# Os02g0799300 protein (Os02g0799300), Oryza sativa

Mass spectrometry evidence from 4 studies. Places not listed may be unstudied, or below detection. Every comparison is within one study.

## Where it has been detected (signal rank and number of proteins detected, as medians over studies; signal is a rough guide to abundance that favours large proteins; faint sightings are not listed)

* seedling	no. 1800 of 4200 (1 study)
* seed	no. 2400 of 6000 (1 study)
* leaf	no. 3600 of 7800 (1 study)

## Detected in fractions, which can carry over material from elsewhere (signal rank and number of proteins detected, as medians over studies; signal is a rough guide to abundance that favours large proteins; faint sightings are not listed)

* shoot, extracellular vesicles	no. 340 of 3900 (1 study)
* shoot, extracellular vesicles (Oryza sativa with Rhizoctonia solani)	no. 320 of 3300 (1 study)
* leaf, plasma membrane	no. 300 of 2000 (1 study)
* leaf sheath, plasma membrane	no. 390 of 1900 (1 study)

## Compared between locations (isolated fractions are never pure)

* seed vs leaf — Oryza sativa — 1.6-fold higher (n=3)